TATA-binding protein-associated factor mot1 (mot1) in Schizosaccharomyces pombe [O43065]

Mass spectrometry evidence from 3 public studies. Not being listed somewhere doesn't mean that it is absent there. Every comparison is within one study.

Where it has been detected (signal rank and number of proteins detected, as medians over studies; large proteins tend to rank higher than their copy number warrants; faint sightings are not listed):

  cultured cells: no. 1400 of 3000 (2 studies, 1200 to 1600)

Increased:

  thiamine (4 h, slp1 repression) vs 0 h [fission yeast p41-nmt1:slp1 cells grown in EMM]: 1.5x (n=4)
  thiamine (5 h, slp1 repression) vs 0 h [fission yeast p41-nmt1:slp1 cells grown in EMM]: 1.5x (n=4)
  thiamine (6 h, slp1 repression) vs 0 h [fission yeast p41-nmt1:slp1 cells grown in EMM]: 1.8x (n=4)

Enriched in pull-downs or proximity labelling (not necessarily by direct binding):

  Hap2-GFP pull-down vs untagged control [anti-GFP pull-downs from fission yeast cells]: quantified only in Hap2-GFP bait (n=3)
  Ino80-3HA pull-down vs untagged control [anti-HA pull-downs from fission yeast cells]: 22x (n=3)